## LOC100787686 (Cytosol aminopeptidase domain-containing protein), Glycine max

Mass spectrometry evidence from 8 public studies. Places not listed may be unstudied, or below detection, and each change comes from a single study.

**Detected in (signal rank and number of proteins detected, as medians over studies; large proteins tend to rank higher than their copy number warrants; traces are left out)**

root — #96 of 5500 (1 study)
radicle — #110 of 3100 (1 study)
alternative protein food — #200 of 4300 (1 study)
seed — #280 of 3500 (1 study)
tofu — #180 of 1300 (1 study)
miso (microbial community with Glycine max) — #170 of 1200 (1 study)
leaf — #370 of 1900 (3 studies, 330 to 490)
tempeh (microbial community with Glycine max) — #360 of 1100 (1 study)